TMEM128 – Transmembrane protein 128, Homo sapiens [Q5BJH2]

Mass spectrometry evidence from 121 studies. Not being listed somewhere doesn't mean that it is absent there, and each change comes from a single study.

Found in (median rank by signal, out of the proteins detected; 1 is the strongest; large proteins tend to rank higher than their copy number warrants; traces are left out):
- PEO1 cells | rank 1700 of 6300 (1 study)
- bile duct | rank 1900 of 4600 (1 study)
- SW1463 cells | rank 2600 of 8600 (1 study)
- neural stem cells | rank 2700 of 8400 (2 studies, 2100 to 3300)
- iPSC-derived cardiomyocyte differentiation culture | rank 2100 of 4400 (1 study)
- T47D cells | rank 2400 of 5900 (1 study)
- Huh7 cells | rank 3200 of 9800 (3 studies, 2400 to 6200)
- HepG2 cells | rank 3000 of 8200 (6 studies, 1700 to 5300)
- Merkel cell carcinoma xenograft tumor (Homo sapiens with Mus musculus) | rank 3400 of 11000 (1 study)
- iPSC-derived neurons | rank 3000 of 8100 (3 studies, 2000 to 3500)
- HCT-15 cells | rank 2500 of 5400 (1 study)
- glioblastoma | rank 3100 of 8300 (2 studies, 2800 to 3500)
- PNT1A cells | rank 2500 of 5300 (1 study)
- microglia | rank 3100 of 7200 (1 study)
- neutrophils | rank 2600 of 5000 (1 study)
- differentiated neural progenitor cells | rank 2900 of 5900 (1 study)
- leukemic stem/progenitor cells | rank 3500 of 7800 (1 study)
- U937 cells | rank 2700 of 4400 (1 study)
- liver | rank 3600 of 7000 (3 studies, 2200 to 5500)
- intermediate monocytes | rank 2700 of 4100 (1 study)
- sperm | rank 3500 of 6300 (2 studies, 2700 to 4400)
- SH-SY5Y cells | rank 4100 of 8400 (2 studies, 4100 to 4200)
- embryonic stem cells | rank 3900 of 7200 (3 studies, 1600 to 6700)
- iPSC-derived astrocytes | rank 3800 of 6900 (2 studies, 3400 to 4300)
- THP-1 cells | rank 3700 of 6300 (2 studies, 3300 to 4100)
- HAP1 cells | rank 3800 of 6600 (2 studies, 3300 to 4300)
- induced pluripotent stem cells | rank 4200 of 7900 (4 studies, 2000 to 5200)
- pancreas | rank 3700 of 6200 (1 study)
- DLD-1 cells | rank 4500 of 8900 (3 studies, 3800 to 6200)
- HT-1080 cells | rank 4300 of 8200 (1 study)
- MDA-MB-231 cells | rank 4000 of 7000 (2 studies, 1900 to 6100)
- medulloblastoma | rank 4100 of 7200 (1 study)
- CD4+ T cells | rank 4200 of 7700 (2 studies, 3100 to 5300)
- A375 cells | rank 4300 of 8000 (3 studies, 3800 to 4900)
- MEL202 R625G-DEG cells | rank 4400 of 7900 (1 study)
- MCF7 cells | rank 4300 of 7600 (3 studies, 4100 to 4800)
- mobilized peripheral blood CD34+ cells | rank 4600 of 8300 (1 study)
- A673 cells | rank 4000 of 6300 (1 study)
- A375R cells | rank 3800 of 5600 (1 study)
- SW620 cells | rank 4100 of 6700 (2 studies, 4000 to 4300)
- HCT116 cells | rank 4700 of 8500 (4 studies, 3600 to 7500)
- A549 cells | rank 4600 of 8100 (3 studies, 4200 to 6000)
- HUVEC | rank 4700 of 8500 (1 study)
- iPSC-derived endothelial cells | rank 4200 of 6700 (1 study)
- prostate cancer organoids | rank 4300 of 7100 (1 study)
- mesenchymal stem cells | rank 4100 of 6300 (1 study)
- blood outgrowth endothelial cells | rank 4800 of 8300 (1 study)
- MCF7 and T47D cells | rank 4600 of 7400 (1 study)
- HL-60 cells | rank 4100 of 5900 (1 study)
- cholangiocytes | rank 4600 of 7500 (1 study)
- KM12SM cells | rank 4300 of 6700 (1 study)
- N/TERT-1 keratinocytes | rank 4400 of 6900 (1 study)
- placenta barrier model | rank 4500 of 7000 (1 study)
- endothelial colony forming cells | rank 4900 of 8300 (1 study)
- liver endothelial cells | rank 5000 of 8400 (1 study)
- cardiac endothelial cells | rank 5000 of 8400 (1 study)
- dermal microvascular endothelial cells | rank 4400 of 6500 (1 study)
- OVCAR-3 cells | rank 5100 of 8700 (2 studies)
- CD8+ CAR-T cells | rank 4400 of 6400 (1 study)
- brain endothelial cells | rank 5100 of 8500 (1 study)
- Jurkat cells | rank 4800 of 7400 (2 studies, 4100 to 5400)
- colorectal tumor | rank 5600 of 10000 (1 study)
- colon organoids | rank 4800 of 7500 (1 study)
- LPS141 cells | rank 4600 of 6600 (1 study)
- iPSC-derived neuronal cells | rank 5000 of 7600 (1 study)
- glioma stem cells | rank 5300 of 8500 (2 studies, 4700 to 5800)
- MCF10A cells | rank 5200 of 7800 (2 studies, 4300 to 6000)
- MV4-11 cells | rank 5200 of 8100 (2 studies, 4600 to 5900)
- SNU-C5 cells (Homo sapiens with Escherichia coli) | rank 5600 of 9100 (1 study)
- SU.86.86 cells | rank 5200 of 7900 (1 study)
- SNU-C5 cells | rank 5300 of 8000 (1 study)
- T-REx-293 cells | rank 5600 of 8900 (1 study)
- TT cells | rank 5400 of 8100 (1 study)
- IMR-90 cells | rank 5200 of 7500 (1 study)
- PANC-1 cells | rank 5600 of 8600 (1 study)
- A431 cells | rank 5400 of 7900 (1 study)
- kidney endothelial cells | rank 5600 of 8500 (1 study)
- trophectoderm-like cells | rank 5700 of 8600 (1 study)
- SW480 cells | rank 5600 of 8000 (2 studies, 4800 to 6300)
- lung endothelial cells | rank 5800 of 8500 (1 study)
- KYSE-270 cells | rank 5700 of 8300 (1 study)
- aortic endothelial cells | rank 5900 of 8600 (1 study)
- lymphoma cell lines | rank 6200 of 9100 (1 study)
- iPSC-derived dopaminergic neurons | rank 6100 of 8800 (1 study)
- LS180 cells | rank 7500 of 11000 (1 study)

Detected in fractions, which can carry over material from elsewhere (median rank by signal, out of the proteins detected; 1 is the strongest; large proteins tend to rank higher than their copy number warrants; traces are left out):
- NB-EBC1 cells, plasma membrane | rank 300 of 5000 (1 study)
- P493-6 cells, membranes | rank 420 of 2700 (1 study)
- SK-N-AS cells, plasma membrane | rank 860 of 4400 (1 study)
- SK-N-BE(2)-C cells, plasma membrane | rank 940 of 4900 (1 study)
- IMR-5 cells, plasma membrane | rank 910 of 4500 (1 study)
- neuroblastoma xenograft, plasma membrane | rank 1100 of 4300 (1 study)
- SH-SY5Y cells, plasma membrane | rank 1100 of 4600 (1 study)
- induced pluripotent stem cells, mitochondria-enriched membranes | rank 980 of 3300 (1 study)
- NLF cells, plasma membrane | rank 1200 of 4300 (1 study)

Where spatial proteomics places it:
- endoplasmic reticulum | HEK293 cells, iNeurons, CFBE41o- cells, A549 cells
- endoplasmic reticulum, including peroxisome | HCC827 cells, NCI-H322 cells, U251 cells

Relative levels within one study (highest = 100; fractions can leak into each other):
- biliary tract cancer cell lines 100, bone cancer cell lines 85, thyroid cancer cells 82, soft tissue cancer cell lines 75, down to haematopoietic and lymphoid cancer cell lines 31
- LCC2 cells 100, MCF7 cells 69, HCC1187 cells 58, HCC1954 cells 57, down to HCC1937 cells 30
- HCC1419 cells 100, CAL-51 cells 95, HCC38 cells 91, MCF7 cells 85, down to SUM149PT cells 35
- HCC1599 cells 100, MDA-MB-468 cells 61, MDA-MB-453 cells 59, SUM185PE cells 59, down to HCC1937 cells 30
- SK-N-AS cells 100, Jurkat cells 48, CAL-33 cells 37, HEK293T cells 26
- PLC/PRF/5 cells 100, HepG2 cells 77, HuH-1 cells 72, SNU-182 cells 60, down to SNU-387 cells 2
- MCF7 cells 100, LPS141 cells 47, A431 cells 47, Jurkat cells 32, down to NCI-H2030 cells 12
- fractions of HEK293T cells: SEC61b-positive ER membrane vesicles 100, microsomes 11, whole 5
- fractions of MDA-MB-231 cells: blebbisomes 100, motile vesicles 94, large extracellular vesicles 80, small extracellular vesicles 17

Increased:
- CR-1-31-B (10 nM, 36 h) vs DMSO, in human A375 melanoma cells: 2.1x (n=4)
- CR-1-31-B (10 nM, 36 h) vs DMSO, in BRAF-inhibitor-resistant human A375R melanoma cells selected with PLX4032: 1.5x (n=4)
- osteogenic induction for 14 days vs growth medium (day 0), mock control cells, in human ASC/TERT1 adipose-derived mesenchymal stem cells carrying an empty vector: 1.6x (n=3)
- 5 µM FRB44 vs untreated, in patient-derived GNS166 glioma stem cells cultured as adherent neural stem cell cultures: 1.9x (n=4)
- 5 µM FRB56 vs untreated, in patient-derived GNS166 glioma stem cells cultured as adherent neural stem cell cultures: 2.2x (n=4)
- ATP5F1B knockout vs wild type, in human HEK293 cells: quantified only in ATP5F1B KO (n=3)
- ATP5PD knockout vs wild type, in human HEK293T cells: 1.5x (n=3)
- iPSC 201B7 vs parental dermal fibroblasts, in human induced pluripotent stem cells 201B7 vs human dermal fibroblasts HDF1388 in culture: 2x (n=3)
- day 4 of differentiation vs day 0 iPSCs, in human Ff-I01 iPSCs differentiated into hepatocyte-like cells in 2D culture: 2.7x (n=2)
- day 7 of differentiation vs day 0 iPSCs, in human Ff-I01 iPSCs differentiated into hepatocyte-like cells in 2D culture: 2.3x (n=3)
- day 9 of differentiation vs day 0 iPSCs, in human Ff-I01 iPSCs differentiated into hepatocyte-like cells in 2D culture: 1.7x (n=3)
- day 11 of differentiation vs day 0 iPSCs, in human Ff-I01 iPSCs differentiated into hepatocyte-like cells in 2D culture: 1.9x (n=3)
- day 13 of differentiation vs day 0 iPSCs, in human Ff-I01 iPSCs differentiated into hepatocyte-like cells in 2D culture: 1.5x (n=3)
- long-term estrogen-deprived (LTED) vs parental, both serum-starved and unstimulated, in human MCF7 breast cancer cells: quantified only in LTED 0 min (n=3)
- long-term estrogen deprivation vs parental regular medium, in human MCF7 breast cancer cells: 2.8x (n=3)
- EZH2 inhibitor vs DMSO, in human OCI-Ly8 diffuse large B cell lymphoma cells: 2x (n=4)
- 10 µM TBBPA vs DMSO (8 days), in in vitro differentiated human SGBS adipocytes: 1.6x (n=4)

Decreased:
- day 60 vs day 5 of maturation, cTnC D65A mutant, in human iPSC-derived cardiomyocytes: quantified only in D65A day 5 (n=3)
- day 7 of neuronal differentiation vs undifferentiated iPSCs, in human KOLF2.1J iPSCs differentiated into neurons in culture: 2x (n=5)
- day 10 of neuronal differentiation vs undifferentiated iPSCs, in human KOLF2.1J iPSCs differentiated into neurons in culture: 2.1x (n=5)
- day 14 of neuronal differentiation vs undifferentiated iPSCs, in human KOLF2.1J iPSCs differentiated into neurons in culture: 3.2x (n=5)
- day 21 of neuronal differentiation vs undifferentiated iPSCs, in human KOLF2.1J iPSCs differentiated into neurons in culture: 2.6x (n=5)
- day 28 of neuronal differentiation vs undifferentiated iPSCs, in human KOLF2.1J iPSCs differentiated into neurons in culture: 3.5x (n=5)
- transformed M1B26 cells vs MCF10A cells, in FACS-sorted green-labelled human M1B26 cells (transformed MCF10A derivative) vs FACS-sorted red-labelled human MCF10A breast epithelial cells: 1.5x (n=5)
- 500 nM brequinar (7 days) vs DMSO, in human PaTu-8902 pancreatic cancer cells: 1.3x (n=3)

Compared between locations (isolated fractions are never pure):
- HCT116 vs HCT15 cells, both with BSA vehicle, in Homo sapiens: 4x lower (n=6)
- HepG2 cells vs PH5CH hepatocytes, in Homo sapiens: 3.7x higher (n=3)
- MoVes vs small EVs, in extracellular vesicles from human MDA-MB-231 breast cancer cells: 5.6x higher (n=3)
- nucleus vs cytosol, in human neural stem cells: 1.9x higher (n=4)